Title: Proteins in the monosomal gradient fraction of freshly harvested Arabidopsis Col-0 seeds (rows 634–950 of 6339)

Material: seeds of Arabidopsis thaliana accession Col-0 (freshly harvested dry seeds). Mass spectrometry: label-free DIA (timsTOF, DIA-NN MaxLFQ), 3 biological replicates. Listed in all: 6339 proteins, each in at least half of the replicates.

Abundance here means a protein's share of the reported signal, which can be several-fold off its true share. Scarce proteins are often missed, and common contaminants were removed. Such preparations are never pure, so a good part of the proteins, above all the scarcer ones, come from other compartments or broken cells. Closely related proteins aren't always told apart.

  GDPDL4 – Glycerophosphodiester phosphodiesterase GDPDL4 [Q9FJ62]: 0.015%
  VHA-B1/VHA-B3 – V-type proton ATPase subunit B1 [P11574]: 0.015%
  HSP22.0 – 22.0 kDa heat shock protein [Q38806]: 0.015%
  ACLB-1/ACLB-2 – ATP-citrate synthase beta chain protein 1 [Q9C522]: 0.015%
  VHA-E1 – V-type proton ATPase subunit E1 [Q39258]: 0.015%
  PPC2 – Phosphoenolpyruvate carboxylase 2 [Q5GM68]: 0.015%
  At4g14360 – Probable methyltransferase PMT3 [Q93YV7]: 0.015%
  APF2 – Aspartyl protease family protein 2 [Q9LNJ3]: 0.015%
  MDB19.5 – Alpha/beta-Hydrolases superfamily protein [Q94JY3]: 0.015%
  MFP2 – Peroxisomal fatty acid beta-oxidation multifunctional protein MFP2 [Q9ZPI5]: 0.015%
  RPN1A – 26S proteasome non-ATPase regulatory subunit 2 homolog A [Q9SIV2]: 0.015%
  RAD23D – Ubiquitin receptor RAD23d [Q84L30]: 0.015%
  PRA1B4 – PRA1 family protein B4 [O80915]: 0.015%
  ARP2 – Large ribosomal subunit protein uL3y [P22738]: 0.015%
  PBD2 – Proteasome subunit beta type-2-B [O24633]: 0.015%
  RPP2C – Large ribosomal subunit protein P2x [Q9LH85]: 0.015%
  RPN11 – 26S proteasome non-ATPase regulatory subunit 14 homolog [Q9LT08]: 0.014%
  CEQORH – Chloroplast envelope quinone oxidoreductase homolog [Q9SV68]: 0.014%
  RPS1 – Small ribosomal subunit protein bS1c [Q93VC7]: 0.014%
  RPI3 – Probable ribose-5-phosphate isomerase 3, chloroplastic [Q9S726]: 0.014%
  DL4130C – Transmembrane protein [F4JLQ2]: 0.014%
  At3g51890 – Clathrin light chain 3 [F4J5M9]: 0.014%
  DBP – Remorin [O80837]: 0.014%
  NAD9 – NADH dehydrogenase [ubiquinone] iron-sulfur protein 3 [Q95748]: 0.014%
  VDAC1 – Mitochondrial outer membrane protein porin 1 [Q9SRH5]: 0.014%
  EMB3147 – EMBRYO DEFECTIVE 3147 [Q8RU07]: 0.014%
  PMEI6 – Pectinesterase inhibitor 6 [O22244]: 0.014%
  CYB – Transmembrane emp24 domain-containing protein p24delta4 [Q9FVU0]: 0.014%
  IPS2 – Inositol-3-phosphate synthase isozyme 2 [Q38862]: 0.014%
  FAD-OXR – Berberine bridge enzyme-like 22 [Q9SUC6]: 0.014%
  PAP3 – Probable plastid-lipid-associated protein 3, chloroplastic [O82291]: 0.014%
  NQR – ARP protein (REF) [F4I3C3]: 0.014%
  BIP1 – Heat shock 70 kDa protein BIP1 [Q9LKR3]: 0.014%
  At1g54780 – UPF0603 protein At1g54780, chloroplastic [Q9ZVL6]: 0.014%
  CP31A – 31 kDa ribonucleoprotein, chloroplastic [Q04836]: 0.014%
  RPS2D – Small ribosomal subunit protein uS5w [Q9SCM3]: 0.014%
  UXS4/UXS2 – UDP-glucuronic acid decarboxylase 4 [Q8S8T4]: 0.014%
  At1g60710 – Probable aldo-keto reductase 4 [Q93ZN2]: 0.014%
  RGP5 – Probable UDP-arabinopyranose mutase 5 [Q9FFD2]: 0.014%
  At4g33740 – Myb-like protein X [Q67YL8]: 0.014%
  RAD52-2 – DNA repair RAD52-like protein 2, chloroplastic [Q9FIJ4]: 0.014%
  PLAT2 – PLAT domain-containing protein 2 [Q9SIE7]: 0.014%
  PAE7 – Pectin acetylesterase 7 [Q940J8]: 0.014%
  RTNLB13 – Reticulon-like protein B13 [O64837]: 0.014%
  HIPP27 – Heavy metal-associated isoprenylated plant protein 27 [Q67ZW1]: 0.014%
  bVPE – Vacuolar-processing enzyme beta-isozyme [Q39044]: 0.014%
  MES10 – Methylesterase 10 [Q8S9K8]: 0.014%
  At2g24580 – Probable sarcosine oxidase [Q9SJA7]: 0.014%
  APS1 – Glucose-1-phosphate adenylyltransferase small subunit, chloroplastic [P55228]: 0.014%
  MPA1 – Puromycin-sensitive aminopeptidase [Q8H0S9]: 0.014%
  At1g23190 – Probable phosphoglucomutase, cytoplasmic 1 [O49299]: 0.014%
  GSTF2/GSTF3 – Glutathione S-transferase F2 [P46422]: 0.014%
  At2g21720 – ArgH (DUF639) [A0A1P8B1A2]: 0.014%
  ALDH6B2 – Methylmalonate-semialdehyde dehydrogenase [acylating], mitochondrial [Q0WM29]: 0.014%
  SBT1.8 – Subtilisin-like protease SBT1.8 [Q9ZUF6]: 0.014%
  SBT1.4 – Subtilisin-like protease SBT1.4 [Q9LVJ1]: 0.013%
  TIF3B1 – Eukaryotic translation initiation factor 3 subunit B [Q9C5Z1]: 0.013%
  RPS29A – Small ribosomal subunit protein uS14z/uS14y/uS14x [Q680P8]: 0.013%
  At1g26850 – Probable methyltransferase PMT2 [B9DFI7]: 0.013%
  FAP3 – Fatty-acid-binding protein 3, chloroplastic [Q9C8L2]: 0.013%
  PYD3 – Beta-ureidopropionase [Q8H183]: 0.013%
  CYCLASE1 – Cyclase-like protein 1 [Q93V74]: 0.013%
  ALATS – Alanine--tRNA ligase [P36428]: 0.013%
  AGAL1 – Alpha-galactosidase 1 [Q9FT97]: 0.013%
  YchF1 – Obg-like ATPase 1 [Q9SA73]: 0.013%
  SBP1 – Selenium-binding protein 1 [O23264]: 0.013%
  MSJ1.9 – 2-nitropropane dioxygenase-like protein [Q9FMG0]: 0.013%
  RPN8A/RPN8B – 26S proteasome non-ATPase regulatory subunit 7 homolog A [O24412]: 0.013%
  At4g27450 – AT4g27450/F27G19_50 [Q93V62]: 0.013%
  ACCT2 – Acetyl-CoA acetyltransferase 2 [Q8S4Y1]: 0.013%
  HSD6 – 11-beta-hydroxysteroid dehydrogenase-like 6 [Q9LUE4]: 0.013%
  CAS – Exportin-2 [Q9ZPY7]: 0.013%
  HSP70-8 – Heat shock 70 kDa protein 8 [Q9SKY8]: 0.013%
  RPT5A – 26S proteasome regulatory subunit 6A homolog A [Q9SEI2]: 0.013%
  At5g05010 – Coatomer subunit delta [Q93Y22]: 0.013%
  HPAT1 – Hydroxyproline O-arabinosyltransferase 1 [Q8W4E6]: 0.013%
  SDH2-3 – Succinate dehydrogenase [ubiquinone] iron-sulfur subunit 3, mitochondrial [Q9FJP9]: 0.013%
  LAP1 – Leucine aminopeptidase 1 [P30184]: 0.013%
  ARF3 – ADP-ribosylation factor 3 [P40940]: 0.013%
  CSP3 – Cold shock domain-containing protein 3 [Q94C69]: 0.013%
  PYRE-F – Uridine 5'-monophosphate synthase [Q42586]: 0.013%
  PAC1 – Proteasome subunit alpha type-4-A [O81148]: 0.013%
  rpl23-A – Large ribosomal subunit protein uL23cz/uL23cy [P61845]: 0.013%
  At1g72100 – Late embryogenesis abundant domain-containing protein / LEA domain-containing protein [Q9C7H3]: 0.013%
  SOUL-1 – SOUL heme-binding family protein [F4IRX7]: 0.013%
  RRF – Ribosome-recycling factor, chloroplastic [Q9M1X0]: 0.013%
  ARD2/ARD3 – Acireductone dioxygenase 2 [Q8GXE2]: 0.013%
  GSTU5 – Glutathione S-transferase U5 [P46421]: 0.013%
  At5g52840 – Probable NADH dehydrogenase [ubiquinone] 1 alpha subcomplex subunit 5, mitochondrial [Q9FLX7]: 0.013%
  TPT – Triose phosphate/phosphate translocator TPT, chloroplastic [Q9ZSR7]: 0.013%
  CBSCBS2 – SNF1-related protein kinase regulatory subunit gamma-1-like [Q9CAR3]: 0.013%
  PGD1 – 6-phosphogluconate dehydrogenase, decarboxylating 1, chloroplastic [Q9SH69]: 0.013%
  CCT3 – T-complex protein 1 subunit gamma [Q84WV1]: 0.013%
  At3g16190 – Probable inactive nicotinamidase At3g16190 [Q93Z51]: 0.013%
  RPN6 – 26S proteasome non-ATPase regulatory subunit 11 homolog [Q9LP45]: 0.013%
  FKBP16-3 – Peptidyl-prolyl cis-trans isomerase FKBP16-3, chloroplastic [O22870]: 0.013%
  DEGP1 – Protease Do-like 1, chloroplastic [O22609]: 0.013%
  RPL3B – Large ribosomal subunit protein uL3m [Q9LRN8]: 0.013%
  ASP2 – Aspartate aminotransferase, cytoplasmic isozyme 1 [P46645]: 0.013%
  RPN12A – 26S proteasome non-ATPase regulatory subunit 8 homolog A [Q9SGW3]: 0.012%
  At1g18270 – Ketose-bisphosphate aldolase class-II family protein [F4IAP5]: 0.012%
  At3g09800/At4g08520/At1g60970 – Coatomer subunit zeta-2 [Q84LG4]: 0.012%
  PLDALPHA1 – Phospholipase D alpha 1 [Q38882]: 0.012%
  PGL3 – 6-phosphogluconolactonase 3, chloroplastic [Q84WW2]: 0.012%
  DECOY – Large ribosomal subunit protein mL46 [Q8L7U3]: 0.012%
  RPS26A/RPS26B/RPS26C – Small ribosomal subunit protein eS26y [P49206]: 0.012%
  AKR4C8 – Aldo-keto reductase family 4 member C8 [O80944]: 0.012%
  MXA21.17 – Bifunctional inhibitor/lipid-transfer protein/seed storage 2S albumin superfamily protein [Q9FF39]: 0.012%
  THI1 – Thiamine thiazole synthase, chloroplastic [Q38814]: 0.012%
  CHI1 – Chalcone--flavanone isomerase 1 [P41088]: 0.012%
  rpl22 – Large ribosomal subunit protein uL22c [P56795]: 0.012%
  MORF8 – Multiple organellar RNA editing factor 8, chloroplastic/mitochondrial [Q9LKA5]: 0.012%
  SEC13A – Protein transport protein SEC13 homolog A [Q9SRI1]: 0.012%
  RPT5B/RPT5A – 26S proteasome regulatory subunit 6A homolog B [O04019]: 0.012%
  SDH1-1 – Succinate dehydrogenase [ubiquinone] flavoprotein subunit 1, mitochondrial [O82663]: 0.012%
  GLN1-5 – Glutamine synthetase cytosolic isozyme 1-5 [Q8GXW5]: 0.012%
  TIF3F1 – Eukaryotic translation initiation factor 3 subunit F [O04202]: 0.012%
  FIB2/FIB1 – rRNA 2'-O-methyltransferase fibrillarin 2 [Q94AH9]: 0.012%
  RABH1B – Ras-related protein RABH1b [O80501]: 0.012%
  IPUT1 – Inositol phosphorylceramide glucuronosyltransferase 1 [Q8GWB7]: 0.012%
  At1g12230 – transaldolase [F4IC59]: 0.012%
  GSH1 – Glutamate--cysteine ligase, chloroplastic [P46309]: 0.012%
  VHA-H – V-type proton ATPase subunit H [Q9LX65]: 0.012%
  GDH2 – Glutamate dehydrogenase 2 [Q38946]: 0.012%
  rps2 – Small ribosomal subunit protein uS2c [P56797]: 0.012%
  CAD1 – Probable cinnamyl alcohol dehydrogenase 1 [Q9CAI3]: 0.012%
  TIF4A-2 – Eukaryotic initiation factor 4A-2 [P41377]: 0.012%
  SERGT1 – Peptidyl serine alpha-galactosyltransferase [Q8VYF9]: 0.012%
  HSP23.6 – 23.6 kDa heat shock protein, mitochondrial [Q96331]: 0.012%
  At4g05400 – At4g05400 [Q9M0V5]: 0.012%
  AAO1 – Indole-3-acetaldehyde oxidase [Q7G193]: 0.012%
  RPN5B/RPN5A – 26S proteasome non-ATPase regulatory subunit 12 homolog B [Q8VWK0]: 0.012%
  At1g69460 – Transmembrane emp24 domain-containing protein p24delta10 [Q8VY92]: 0.012%
  RER1C – Protein RER1C [Q9ZWI7]: 0.012%
  LCAT3 – Phospholipase A(1) LCAT3 [Q93V61]: 0.012%
  At1g16350 – Inosine-5'-monophosphate dehydrogenase 2 [Q9SA34]: 0.012%
  GRF2 – 14-3-3-like protein GF14 omega [Q01525]: 0.012%
  TMN3 – Transmembrane 9 superfamily member 3 [Q9ZPS7]: 0.012%
  DL4605C – Pleckstrin homology (PH) domain-containing protein [F4JNE2]: 0.012%
  RPL31 – Large ribosomal subunit protein bL31c [Q9FWS4]: 0.012%
  AATP2/AATP1 – ADP,ATP carrier protein 2, chloroplastic [P92935]: 0.012%
  FLDH – NAD(P)-binding Rossmann-fold superfamily protein [Q9SZB3]: 0.012%
  CAS1 – Cycloartenol synthase [P38605]: 0.012%
  AGT2 – Alanine--glyoxylate aminotransferase 2 homolog 1, mitochondrial [Q940M2]: 0.012%
  At4g10320 – Isoleucine--tRNA ligase, cytoplasmic [F4JLM5]: 0.012%
  ALDH2B4 – Aldehyde dehydrogenase family 2 member B4, mitochondrial [Q9SU63]: 0.012%
  RABC1 – Ras-related protein RABC1 [O23657]: 0.012%
  VHA-a1 – V-type proton ATPase subunit a1 [Q8RWZ7]: 0.012%
  AAO4 – Aldehyde oxidase 4 [Q7G191]: 0.012%
  BPA1 – Binding partner of ACD11 1 [Q9LFD5]: 0.012%
  GRF3 – 14-3-3-like protein GF14 psi [P42644]: 0.012%
  IBR3 – Probable acyl-CoA dehydrogenase IBR3 [Q8RWZ3]: 0.012%
  At2g21870 – Probable ATP synthase 24 kDa subunit, mitochondrial [Q9SJ12]: 0.012%
  MXA21.18 – Bifunctional inhibitor/lipid-transfer protein/seed storage 2S albumin superfamily protein [Q9FF40]: 0.012%
  RABA5A – Ras-related protein RABA5a [Q9FGK5]: 0.011%
  AQI – N-acyl-aliphatic-L-amino acid amidohydrolase [F4JTK8]: 0.011%
  CYTB5-E – Cytochrome b5 isoform E [Q42342]: 0.011%
  SKS5 – AT1G76160 protein [Q9SGR6]: 0.011%
  NPF7.2 – Protein NRT1/ PTR FAMILY 7.2 [Q8GXN2]: 0.011%
  At3g13930 – Dihydrolipoyllysine-residue acetyltransferase component 2 of pyruvate dehydrogenase complex, mitochondrial [Q8RWN9]: 0.011%
  T19K24.17 – Molybdenum cofactor sulfurase family protein [O48588]: 0.011%
  M10 – Late embryogenesis abundant protein M10 [O81483]: 0.011%
  At5g59870 – Probable histone H2A.7 [Q9FJE8]: 0.011%
  FTSH2/FTSH8 – ATP-dependent zinc metalloprotease FTSH 2, chloroplastic [O80860]: 0.011%
  PGDH1 – D-3-phosphoglycerate dehydrogenase 1, chloroplastic [O49485]: 0.011%
  FTIP3 – FT-interacting protein 3 [Q9M2R0]: 0.011%
  PGD3/PGD1 – 6-phosphogluconate dehydrogenase, decarboxylating 3, chloroplastic [Q9FFR3]: 0.011%
  RPS31 – Small ribosomal subunit protein bTHXc [O80439]: 0.011%
  CCT4 – T-complex protein 1 subunit delta [Q9LV21]: 0.011%
  CAC3 – Acetyl-coenzyme A carboxylase carboxyl transferase subunit alpha, chloroplastic [Q9LD43]: 0.011%
  PLDDELTA – Phospholipase D delta [Q9C5Y0]: 0.011%
  RPS7C – Small ribosomal subunit protein eS7x [Q8LD03]: 0.011%
  At1g07985 – Expressed protein [Q3EDG6]: 0.011%
  NRPB3 – DNA-directed RNA polymerases II, IV and V subunit 3 [Q39211]: 0.011%
  At2g14835 – Expressed protein [Q944Q6]: 0.011%
  GLN2 – Glutamine synthetase, chloroplastic/mitochondrial [Q43127]: 0.011%
  MFT – Protein MOTHER of FT and TFL1 [Q9XFK7]: 0.011%
  PVA11 – Vesicle-associated protein 1-1 [Q8VZ95]: 0.011%
  CCT7 – T-complex protein 1 subunit eta [Q9SF16]: 0.011%
  At5g61970 – Signal recognition particle subunit SRP68 [Q9FH46]: 0.011%
  At1g60770 – Large ribosomal subunit protein mL101 (rPPR4) [O22714]: 0.011%
  PSBQ1 – Oxygen-evolving enhancer protein 3-1, chloroplastic [Q9XFT3]: 0.011%
  GLL23 – Inactive GDSL esterase/lipase-like protein 23 [Q8W4H8]: 0.011%
  UXS1 – UDP-glucuronic acid decarboxylase 1 [Q8VZC0]: 0.011%
  ADG2 – Glucose-1-phosphate adenylyltransferase large subunit 1, chloroplastic [P55229]: 0.011%
  At5g19440 – At5g19440 [Q29Q34]: 0.011%
  At1g06760/At2g30620 – Histone H1.1 [P26568]: 0.011%
  At3g52990 – Pyruvate kinase [Q94KE3]: 0.011%
  MDA7.6 – Vesicle transport protein [Q9FKU4]: 0.011%
  ALDH5F1 – Succinate-semialdehyde dehydrogenase, mitochondrial [Q9SAK4]: 0.011%
  FKBP15-1 – Peptidyl-prolyl cis-trans isomerase FKBP15-1 [Q38935]: 0.011%
  RRA3 – Arabinosyltransferase RRA3 [Q9LN62]: 0.011%
  VTE3 – 2-methyl-6-phytyl-1,4-hydroquinone methyltransferase, chloroplastic [Q9LY74]: 0.011%
  ATJ2/ATJ3 – Chaperone protein dnaJ 2 [P42825]: 0.011%
  GRF5 – 14-3-3-like protein GF14 upsilon [P42645]: 0.011%
  RPT4B/RPT4A – 26S proteasome regulatory subunit S10B homolog B [Q9MAK9]: 0.011%
  CYP84A1 – Cytochrome P450 84A1 [Q42600]: 0.011%
  TIF3I1 – Eukaryotic translation initiation factor 3 subunit I [Q38884]: 0.011%
  At3g15280 – AT3g15280/K7L4_8 [Q9LDN8]: 0.011%
  At4g11040 – Probable protein phosphatase 2C 54 [Q9T010]: 0.011%
  NAD7 – NADH dehydrogenase [ubiquinone] iron-sulfur protein 2 [P93306]: 0.011%
  RPP2D – Large ribosomal subunit protein P2w [Q9LXM8]: 0.011%
  TUBB4 – Tubulin beta-4 chain [P24636]: 0.011%
  CYS4 – Cysteine proteinase inhibitor 4 [Q84WT8]: 0.011%
  RPL13AC – Large ribosomal subunit protein uL13x [Q9SVR0]: 0.011%
  EIF2 – protein-synthesizing GTPase [O64490]: 0.011%
  PAS2 – Very-long-chain (3R)-3-hydroxyacyl-CoA dehydratase PASTICCINO 2 [Q8VZB2]: 0.011%
  SDR1 – (+)-neomenthol dehydrogenase [Q9M2E2]: 0.011%
  STR4 – Rhodanese-like domain-containing protein 4, chloroplastic [Q9M158]: 0.011%
  At2g25890 – Oleosin [O82308]: 0.011%
  At2g24420 – AT2G24420 protein [Q9ZQ26]: 0.011%
  MES6 – Putative methylesterase 6 [F4IMK2]: 0.011%
  At3g26720 – Alpha-mannosidase At3g26720 [P94078]: 0.011%
  At1g47710 – Serpin-ZX [Q9S7T8]: 0.011%
  KO – Ent-kaurene oxidase, chloroplastic [Q93ZB2]: 0.011%
  At2g37230 – Large ribosomal subunit protein mL102 (rPPR5) [Q9ZUU3]: 0.011%
  AILP1 – Aluminum induced protein with YGL and LRDR motifs [Q94BR2]: 0.011%
  RGP2 – UDP-arabinopyranose mutase 2 [Q9LFW1]: 0.011%
  MSD1 – Superoxide dismutase [Mn] 1, mitochondrial [O81235]: 0.011%
  COV1 – Protein CONTINUOUS VASCULAR RING 1 [F4IUE7]: 0.011%
  At2g20420 – Succinate--CoA ligase [ADP-forming] subunit beta, mitochondrial [O82662]: 0.011%
  CFBP1 – Fructose-1,6-bisphosphatase 1, chloroplastic [P25851]: 0.011%
  CCT5 – T-complex protein 1 subunit epsilon [O04450]: 0.011%
  CYP71A26 – Cytochrome P450 71A26 [Q9STK7]: 0.011%
  At2g42710 – Large ribosomal subunit protein uL1c [Q8RWT4]: 0.011%
  OST48 – Dolichyl-diphosphooligosaccharide--protein glycosyltransferase 48 kDa subunit [Q944K2]: 0.011%
  At5g58100 – Transmembrane protein [F4KDI6]: 0.011%
  VTI11 – Vesicle transport v-SNARE 11 [Q9SEL6]: 0.011%
  IPMS2/IPMS1 – 2-isopropylmalate synthase 2, chloroplastic [Q9C550]: 0.011%
  MDAR5 – Monodehydroascorbate reductase, chloroplastic/mitochondrial [P92947]: 0.01%
  At5g66530 – glucose-6-phosphate 1-epimerase [Q9FJY6]: 0.01%
  At1g50380 – Prolyl endopeptidase [A0A1P8ATN7]: 0.01%
  CYP98A3 – Cytochrome P450 98A3 [O22203]: 0.01%
  HSP17.4B – 17.4 kDa class III heat shock protein [Q9SYG1]: 0.01%
  ILA – Protein ILITYHIA [F4I893]: 0.01%
  At4g29680 – Alkaline-phosphatase-like family protein [Q9SU83]: 0.01%
  At5g22580 – Stress-response A/B barrel domain-containing protein At5g22580 [Q9FK81]: 0.01%
  At4g02360 – T14P8.17 [O81297]: 0.01%
  VHA-C – V-type proton ATPase subunit C [Q9SDS7]: 0.01%
  GSTF9 – Glutathione S-transferase F9 [O80852]: 0.01%
  VDAC2 – Mitochondrial outer membrane protein porin 2 [Q9FJX3]: 0.01%
  FAHD1 – Oxaloacetate tautomerase FAHD1, mitochondrial [Q93ZE5]: 0.01%
  PAO – Pheophorbide a oxygenase, chloroplastic [Q9FYC2]: 0.01%
  BTR1 – Protein BTR1 [Q9LZ82]: 0.01%
  HSP17.6C/HSP17.4A – 17.6 kDa class I heat shock protein 3 [P13853]: 0.01%
  MCTP6 – Multiple C2 domain and transmembrane region protein 6 [Q9SKA3]: 0.01%
  BGLC3 – Glycosyl hydrolase family protein [A0A1P8B9U3]: 0.01%
  At4g33820 – Endo-1,4-beta-xylanase 5-like [Q84WT5]: 0.01%
  At3g03320 – At3g03320 [Q9SRN6]: 0.01%
  GRF8 – 14-3-3-like protein G-BOX factor 14 kappa [P48348]: 0.01%
  MUD21.12 – Ribosomal protein L25/Gln-tRNA synthetase, anti-codon-binding domain-containing protein [Q9FKZ4]: 0.01%
  ATS3B – Embryo-specific protein ATS3B [Q6NPM5]: 0.01%
  CYP706A4 – Cytochrome P450, family 706, subfamily A, polypeptide 4 [Q9STI1]: 0.01%
  At3g12390 – Nascent polypeptide-associated complex subunit alpha-like protein 1 [Q9LHG9]: 0.01%
  NDPK2 – Nucleoside diphosphate kinase II, chloroplastic [O64903]: 0.01%
  At1g14010 – Transmembrane emp24 domain-containing protein p24delta7 [Q8GYG1]: 0.01%
  SBP2 – Selenium-binding protein 2 [Q93WN0]: 0.0099%
  EMB1467 – NADH dehydrogenase [ubiquinone] iron-sulfur protein 1, mitochondrial [Q9FGI6]: 0.0099%
  At2g21530 – At2g21530 [Q8GWP4]: 0.0099%
  TSN2 – Ribonuclease TUDOR 2 [Q9FLT0]: 0.0099%
  At5g55070 – Dihydrolipoyllysine-residue succinyltransferase component of 2-oxoglutarate dehydrogenase complex 1, mitochondrial [Q9FLQ4]: 0.0098%
  STR9 – Rhodanese-like domain-containing protein 9, chloroplastic [O48529]: 0.0098%
  RGGC – RGG repeats nuclear RNA binding protein C [Q9LVT8]: 0.0098%
  CLPC1 – Chaperone protein ClpC1, chloroplastic [Q9FI56]: 0.0098%
  RPS9 – Small ribosomal subunit protein uS9c [Q9XJ27]: 0.0098%
  RPL39A – Large ribosomal subunit protein eL39z/eL39x [P51424]: 0.0098%
  F18E5.200 – AT4g21580/F18E5_200 [O65423]: 0.0098%
  At1g09580 – Transmembrane emp24 domain-containing protein p24delta3 [Q6IDL4]: 0.0098%
  CHC1 – Clathrin heavy chain 1 [Q0WNJ6]: 0.0098%
  TIC55 – Protein TIC 55, chloroplastic [Q9SK50]: 0.0097%
  At5g13450 – ATP synthase subunit O, mitochondrial [Q96251]: 0.0097%
  MKP11.4 – Endoplasmic reticulum transmembrane protein [Q9FFJ0]: 0.0097%
  AIG2B – Protein AIG2 B [Q9MBH2]: 0.0097%
  SAP1 – Eukaryotic aspartyl protease family protein [Q9ZVS5]: 0.0097%
  IPP2 – Isopentenyl-diphosphate Delta-isomerase II, chloroplastic [Q42553]: 0.0097%
  At3g17940 – Aldose 1-epimerase [Q9LVH6]: 0.0097%
  At1g57720 – Probable elongation factor 1-gamma 2 [Q9FVT2]: 0.0097%
  At3g01790 – At1g01640 [Q7XA68]: 0.0096%
  SEC221 – 25.3 kDa vesicle transport protein SEC22-1 [Q94AU2]: 0.0096%
  MEE23 – Monolignol oxidoreductase AtBBE-like 15 [O64743]: 0.0096%
  MSBP2 – Membrane steroid-binding protein 2 [Q9M2Z4]: 0.0096%
  VTI12 – Vesicle transport v-SNARE 12 [Q9SEL5]: 0.0096%
  AAE5 – Probable acyl-activating enzyme 5, peroxisomal [Q9FFE6]: 0.0096%
  At3g03330 – AT3g03330/T21P5_25 [Q8L7U0]: 0.0096%
  PP2AA2 – Serine/threonine-protein phosphatase 2A 65 kDa regulatory subunit A beta isoform [Q38950]: 0.0096%
  FTSH5 – ATP-dependent zinc metalloprotease FTSH 5, chloroplastic [Q9FH02]: 0.0096%
  CRT2 – Calreticulin-2 [Q38858]: 0.0096%
  UBA1 – Ubiquitin-activating enzyme E1 1 [P93028]: 0.0096%
  GNTI – Alpha-1,3-mannosyl-glycoprotein 2-beta-N-acetylglucosaminyltransferase [Q9XGM8]: 0.0096%
  At1g05350 – Ubiquitin-like modifier-activating enzyme 5 [O23034]: 0.0096%
  At4g26550 – Vesicle transport protein [Q2HIG7]: 0.0096%
  MDAR1 – Monodehydroascorbate reductase 1, peroxisomal [Q9LFA3]: 0.0096%
  P4H4 – Probable prolyl 4-hydroxylase 4 [Q8LAN3]: 0.0096%
  SMD3B – Small nuclear ribonucleoprotein SmD3b [Q9LM92]: 0.0095%
  RPN2 – Dolichyl-diphosphooligosaccharide--protein glycosyltransferase subunit 2 [Q93Z16]: 0.0095%
  RPL21M – Large ribosomal subunit protein bL21m [Q8L9A0]: 0.0095%
  RPN2A – 26S proteasome non-ATPase regulatory subunit 1 homolog A [O48844]: 0.0095%
  HEXO1 – Beta-hexosaminidase 1 [A7WM73]: 0.0095%
  RPS13 – Small ribosomal subunit protein uS13c [P42732]: 0.0095%
  PPDK – Pyruvate, phosphate dikinase 1, chloroplastic [O23404]: 0.0095%
  At5g64030 – Probable methyltransferase PMT26 [Q8L7V3]: 0.0095%
  ALDH3H1 – Aldehyde dehydrogenase family 3 member H1 [Q70DU8]: 0.0095%
  HCF136 – Photosystem II stability/assembly factor HCF136, chloroplastic [O82660]: 0.0094%
  At1g67280 – Probable lactoylglutathione lyase, chloroplastic [Q8W593]: 0.0094%
  At1g07080 – At1g07080/F10K1_15 [Q93VQ6]: 0.0094%
  FLA10 – Fasciclin-like arabinogalactan protein 10 [Q9LZX4]: 0.0094%
  At1g53070 – Lectin-like protein At1g53070 [Q9LNN2]: 0.0094%
  GULLO2 – L-gulonolactone oxidase 2 [Q6NQ66]: 0.0094%
  At1g08110 – Lactoylglutathione lyase [Q8H0V3]: 0.0094%
  At2g47970 – NPL4-like protein 2 [O82264]: 0.0094%
  DEK4 – DEK domain-containing chromatin-associated protein 4 [F4K4Y5]: 0.0094%
  At2g47640 – Small nuclear ribonucleoprotein Sm D2 [Q8RUH0]: 0.0093%
  petA – Cytochrome f [P56771]: 0.0093%
  CASP – Protein CASP [Q9LS42]: 0.0093%
  MNS3 – Mannosyl-oligosaccharide 1,2-alpha-mannosidase MNS3 [Q93Y37]: 0.0093%
  CYP20-3 – Peptidyl-prolyl cis-trans isomerase CYP20-3, chloroplastic [P34791]: 0.0093%
  ASP1 – Aspartate aminotransferase, mitochondrial [P46643]: 0.0092%